## Mus musculus Orc5 Origin recognition complex subunit 5

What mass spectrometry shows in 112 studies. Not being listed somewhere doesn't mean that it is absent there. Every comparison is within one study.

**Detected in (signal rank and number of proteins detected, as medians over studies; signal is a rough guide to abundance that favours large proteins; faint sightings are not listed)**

- gastruloids: #1800 of 5000 (1 study)
- lymph node T cells: #2300 of 7000 (1 study)
- spermatocytes: #2300 of 7000 (1 study)
- pelvis: #2300 of 6100 (1 study)
- forearm bone: #2400 of 6400 (1 study)
- femur: #2400 of 6200 (1 study)
- embryonic stem cells: #2200 of 5000 (18 studies, middle half 2000 to 2700)
- embryo: #2400 of 5700 (1 study)
- MIN6 cells: #2900 of 8300 (1 study)
- Neuro-2a cells: #3000 of 7200 (2 studies, 2500 to 3600)
- Th17 cells: #2800 of 6000 (1 study)
- Th2 cells: #3000 of 7200 (2 studies, 2200 to 3900)
- N9 microglia: #2900 of 6300 (1 study)
- spermatogonia: #2900 of 5900 (2 studies, 2700 to 3100)
- CD8+ T cells: #3100 of 6800 (7 studies, 2200 to 4500)
- head: #2900 of 5800 (1 study)
- oocytes: #2600 of 4700 (2 studies, 2300 to 2900)
- somites: #3400 of 7500 (1 study)
- colon epithelial cells: #3500 of 7700 (1 study)
- Ba/F3 cells: #2800 of 4900 (1 study)
- anterior presomitic mesoderm: #3500 of 7500 (1 study)
- CD4+ T cells: #3400 of 7100 (3 studies, 3300 to 4700)
- retinal progenitor cells: #2800 of 4700 (1 study)
- posterior presomitic mesoderm: #3500 of 7400 (1 study)
- B16-F10 cells: #3600 of 7400 (1 study)
- Hepa 1-6 cells: #3300 of 6100 (2 studies, 1200 to 5400)
- calvaria: #2900 of 4600 (1 study)
- embryo head: #3700 of 7400 (1 study)
- activated B cells: #3800 of 7800 (2 studies)
- neocortex: #3100 of 5100 (1 study)
- mammary xenograft tumor (Homo sapiens with Mus musculus): #4000 of 8100 (1 study)
- pluripotent stem cells: #3700 of 7000 (1 study)
- ML-1 cells: #3800 of 7000 (1 study)
- NIH-3T3 cells: #3700 of 6800 (1 study)
- hematopoietic progenitor cells: #3700 of 6600 (1 study)
- T cells: #3800 of 6800 (2 studies, 3300 to 4200)
- spinal cord stem cell cultures: #4000 of 7700 (1 study)
- cytotoxic T cells: #3800 of 6800 (3 studies, 3600 to 4100)
- C2C12 cells: #4000 of 7200 (1 study)
- blood myeloid cells: #3700 of 6000 (1 study)
- round spermatids: #4000 of 7000 (1 study)
- RAW264.7 cells: #3400 of 4900 (1 study)
- embryonic fibroblasts: #4300 of 7700 (3 studies, 3700 to 5900)
- liver: #3600 of 5500 (4 studies, 2800 to 4400)
- CGR8 cells: #3800 of 6000 (1 study)
- IMG microglial cells: #4600 of 8100 (1 study)
- MH22a cells: #4000 of 6300 (1 study)
- bone marrow inflammatory monocytes: #4200 of 6700 (1 study)
- BV-2 cells: #4100 of 6200 (3 studies, 4100 to 5000)
- NSC-34 cells: #4200 of 6300 (1 study)
- B cells: #4500 of 7200 (2 studies, 4300 to 4700)
- muscle stem cells: #4500 of 6900 (1 study)
- thymus: #4900 of 7900 (2 studies, 4800 to 4900)
- ovary: #4900 of 7900 (1 study)
- hepatoma cells: #5200 of 8600 (1 study)
- spinal cord macrophages: #5100 of 8400 (1 study)
- bone marrow-derived macrophages: #5200 of 7800 (1 study)
- testis: #5500 of 8900 (2 studies, 4100 to 7000)
- blood progenitor cells: #5400 of 8300 (1 study)
- striatum: #6000 of 8800 (1 study)

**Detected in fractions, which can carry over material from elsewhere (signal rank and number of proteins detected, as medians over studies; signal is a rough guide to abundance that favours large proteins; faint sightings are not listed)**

- C2C12 cells, nucleus: #810 of 5800 (1 study)
- embryonic stem cells, mitotic chromosomes: #600 of 3100 (1 study)
- pluripotent stem cells, chromatin: #860 of 5600 (1 study)
- embryonic stem cells, nuclear extract: #800 of 3800 (1 study)
- embryonic stem cells, chromatin: #860 of 4200 (3 studies, 380 to 1100)
- embryonic stem cells, nucleus: #940 of 4200 (3 studies, 620 to 1800)
- early differentiated embryonic stem cells, chromatin: #1200 of 4200 (1 study)
- epiblast stem cells, chromatin: #1200 of 4000 (1 study)

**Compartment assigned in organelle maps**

- nuclear chromatin: E14TG2a cells
- chromatin: E14TG2a cells

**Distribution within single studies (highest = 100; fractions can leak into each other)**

- fractions of neural stem cells: nucleus 100, whole 31, cytosol 8

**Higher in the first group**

- activated vs naive — primary B cells from mouse lymph nodes — 1.6× (n=3)
- anti-CD40 + IL-4 (40 h) vs naive — B cells purified from lymph nodes of adult C57BL/6 mice — 2.5× (n=3)
- anti-IgM (40 h) vs naive — B cells purified from lymph nodes of adult C57BL/6 mice — 2.6× (n=3)
- anti-IgM + anti-CD40 (40 h) vs naive — B cells purified from lymph nodes of adult C57BL/6 mice — 3.5× (n=3)
- anti-IgM + anti-CD40 + IL-4 (40 h) vs naive — B cells purified from lymph nodes of adult C57BL/6 mice — 3.2× (n=3)
- anti-IgM + IL-4 (40 h) vs naive — B cells purified from lymph nodes of adult C57BL/6 mice — 3.2× (n=3)
- CD3/CD28 stimulation for 48 h vs not stimulated, Foxk1 knockout — CD8+ T cells from wild-type mice — 2.2× (n=4)
- CRM12 C. rodentium-attached cells (6 dpi) vs uninfected — EpCAM+ colonic epithelial cells sorted from distal colon of C57BL/6 mice — 1.3× (n=3)
- CYLD-deficient vs wild-type, day 3 of reprogramming — mouse embryonic fibroblasts and early iPSC colonies during reprogramming with Yamanaka factors — 1.9× (n=3)
- CYLD-deficient vs wild-type, day 4 of reprogramming — mouse embryonic fibroblasts and early iPSC colonies during reprogramming with Yamanaka factors — 4.1× (n=3)
- day 3 vs day 0 of reprogramming, CYLD-deficient — mouse embryonic fibroblasts and early iPSC colonies during reprogramming with Yamanaka factors — 3.5× (n=3)
- Clpp knockout vs control, both with non-targeting siRNA — immortalized mouse embryonic fibroblasts — quantified only in CLPP KO (n=3)
- LPS (24 h) vs untreated — immortalized mouse macrophages (wild type) — 2× (n=3)
- LPS (24 h) vs untreated, in MARCKS knockout cells — immortalized mouse macrophages with CRISPR MARCKS knockout — 1.9× (n=3)
- 4 weeks vs 1 week of age — kidney of C57BL/6J mice — 2.1× (n=10)
- Ndufs4 knockout vs non-targeting control — allograft tumors of mouse melanoma cells grown in C57BL/6 mice — 1.7× (n=4)
- postnatal day 15 vs day 10 — oocytes isolated from mouse ovaries — 1.9× (n=6)
- early pachytene vs zygotene spermatocytes — sorted male germ cells from mouse testis — 3.7× (n=3)

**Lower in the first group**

- Compound 27 Elovl1 inhibitor (5 days) vs vehicle — cytoplasmic fraction of bone marrow cells from INR leukemic mice co-cultured with bone marrow endothelial cells — 1.6× (n=3)
- Compound 27 Elovl1 inhibitor (7 days) vs vehicle — membrane fraction of bone marrow cells from INR leukemic mice co-cultured with bone marrow endothelial cells — 2.3× (n=3)
- C. rodentium-attached vs non-attached cells, wild-type infection at 6 dpi — EpCAM+ colonic epithelial cells sorted from distal colon of C57BL/6 mice — 1.5× (n=3)
- Mycobacterium tuberculosis infection (MOI 5, 24 h) vs uninfected — J774.2 mouse macrophage cells — 1.6× (n=3)
- 4F mini-oocytes (day 21) vs in vivo fully grown oocytes — oocyte-like cells (mini-oocytes) induced in culture from mouse embryonic stem cells vs fully grown oocytes collected from ovaries of mice — 4× (n=3)
- 8F mini-oocytes (day 21) vs in vivo fully grown oocytes — oocyte-like cells (mini-oocytes) induced in culture from mouse embryonic stem cells vs fully grown oocytes collected from ovaries of mice — 2.7× (n=3)
- postnatal day 5 vs day 2 — oocytes isolated from mouse ovaries — 2.6× (n=6)
- zygotene vs leptotene spermatocytes — sorted male germ cells from mouse testis — 17× (n=3)
- fluvastatin pre-treatment vs none, both LPS + IL-4 in cholesterol-free medium — splenic B cells from adult C57BL/6J mice — 1.6× (n=4)

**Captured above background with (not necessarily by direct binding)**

- HA-IKZF1 wild-type pull-down vs control cells pull-down — anti-HA pull-downs from mouse B3 pre-B cells — 26× (n=3)
- 10 µM sterculic acid vs vehicle, both after 100 ng/mL LPS for 24 h — streptavidin pull-downs of biotin-tetrazine clicked proteins from mouse DC2.4 dendritic cells — 2.4× (n=3)
- flow-sorted mitotic chromosomes vs mitotic lysate pellet — mitotic lysate pellet of metaphase-arrested mouse E14Tg2a embryonic stem cells — 6× (n=3)
- H3K9me3-targeted ProtA-Turbo vs IgG-targeted control, in Suv39h wild-type cells — streptavidin pull-downs after antibody-targeted ProtA-Turbo biotinylation in mouse embryonic stem cells — 3.5× (n=2)
- H3K9me3-targeted ProtA-Turbo vs IgG-targeted control, in Suv39h1/2 double knockout cells — streptavidin pull-downs after antibody-targeted ProtA-Turbo biotinylation in mouse embryonic stem cells — 2.2× (n=3)

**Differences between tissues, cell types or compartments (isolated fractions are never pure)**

- nucleus vs whole cell input — mouse neural stem cells — 3.3× higher (n=4)
- nucleus vs cytosol — mouse neural stem cells — 12× higher (n=4)